**TG 46:5**

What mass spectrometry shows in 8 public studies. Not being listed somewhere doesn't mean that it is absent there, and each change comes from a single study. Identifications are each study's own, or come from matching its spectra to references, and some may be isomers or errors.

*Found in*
* blood plasma (Homo sapiens)  2 studies
* blood serum (Homo sapiens)  1 study
* lung airways (Mus musculus)  1 study
* ear skin (Mus musculus)  1 study
* blood serum (Rattus norvegicus)  1 study
* fruit (Solanum lycopersicum)  1 study

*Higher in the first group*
* GLA-rich borage oil meal vs control fat meal, both at 2 h, in blood plasma of healthy adults in a meal-challenge crossover study: 2.9× (n=20)
* GLA-rich borage oil meal vs control fat meal, both at 4 h, in blood plasma of healthy adults in a meal-challenge crossover study: 3.4× (n=20)
* 2 h after GLA-rich meal vs fasting baseline, in blood plasma of healthy adults in a meal-challenge crossover study: 9.9× (n=22)
* 2 h after control fat meal vs fasting baseline, in blood plasma of healthy adults in a meal-challenge crossover study: 2.9× (n=20)
* 2 h vs 0 h after a gamma-linolenic acid (borage oil) meal, in blood plasma of healthy adult volunteers: 6.6× (n=22)
* 4 h vs 0 h after a gamma-linolenic acid (borage oil) meal, in blood plasma of healthy adult volunteers: 5× (n=22)
* gamma-linolenic acid (borage oil) meal vs control-fat meal, 2 h after the meal, in blood plasma of healthy adult volunteers: 3.5× (n=20)
* gamma-linolenic acid (borage oil) meal vs control-fat meal, 4 h after the meal, in blood plasma of healthy adult volunteers: 3.2× (n=20)
* 2 h after GLA-rich borage oil meal vs before the meal, in blood plasma of healthy adults: 8.9× (n=22)
* 4 h after GLA-rich borage oil meal vs before the meal, in blood plasma of healthy adults: 6.1× (n=22)
* GLA-rich borage oil meal vs control fat meal, both 2 h after the meal, in blood plasma of healthy adults: 4.4× (n=20)
* GLA-rich borage oil meal vs control fat meal, both 4 h after the meal, in blood plasma of healthy adults: 5× (n=20)
* 2 h vs 0 h after gamma-linolenic acid fat meal, in blood plasma of healthy adults: 8.5× (n=22)
* 4 h vs 0 h after gamma-linolenic acid fat meal, in blood plasma of healthy adults: 5.8× (n=22)
* gamma-linolenic acid fat meal vs control fat meal, 2 h after the meal, in blood plasma of healthy adults: 4× (n=20)
* gamma-linolenic acid fat meal vs control fat meal, 4 h after the meal, in blood plasma of healthy adults: 3.2× (n=20)
* GLA fat meal (4 h) vs control fat meal (4 h), in blood plasma of healthy adult volunteers: 5.8× (n=20)
* 4 h after GLA fat meal vs baseline, in blood plasma of healthy adult volunteers: 28× (n=22)
* 2 h vs 0 h after control fat meal, in blood plasma of healthy adult humans: 3.6× (n=20)
* 4 h vs 0 h after control fat meal, in blood plasma of healthy adult humans: 2.9× (n=20)
* 2 h vs 0 h after gamma-linolenic acid fat meal, in blood plasma of healthy adult humans: 28× (n=22)
* 4 h vs 0 h after gamma-linolenic acid fat meal, in blood plasma of healthy adult humans: 19× (n=22); this study has 2 more such comparisons
* GLA-rich borage oil meal vs control fat meal, 4 h after the meal, in blood plasma of healthy adults: 8.2× (n=20)
* 2 h after GLA-rich borage oil meal vs before the meal, in blood plasma of healthy adults: 62× (n=22)
* 4 h after GLA-rich borage oil meal vs before the meal, in blood plasma of healthy adults: 37× (n=22)
* lauric acid-rich diet vs normal chow, both with vehicle, in plasma of female mice with experimental autoimmune encephalomyelitis: 85× (n=9)

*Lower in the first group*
* repeated closed-head impacts vs sham, 4 h after, in serum of adult male and female Sprague-Dawley rats: 2.5× (n=11)
* Spade vs wild type at 10 weeks, in ear skin of mice at 10 weeks of age: 3.7× (n=3)